## cbbKP (Phosphoglycerate kinase, plasmid), Cupriavidus necator

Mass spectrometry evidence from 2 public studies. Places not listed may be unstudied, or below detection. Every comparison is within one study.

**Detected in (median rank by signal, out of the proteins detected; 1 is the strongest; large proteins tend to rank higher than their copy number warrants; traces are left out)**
- cultured cells [#360 of 3100 (2 studies, 39 to 670)]

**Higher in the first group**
- dilution rate 0.25 per h vs 0.05 per h, both formate-limited, in Cupriavidus necator H16 cells from substrate-limited chemostats: 2.1-fold (n=4)

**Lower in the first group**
- 5% CO2 vs 0.05% CO2, in Cupriavidus necator H16 strain 2071 autotrophic cultures: 4.6-fold (n=3)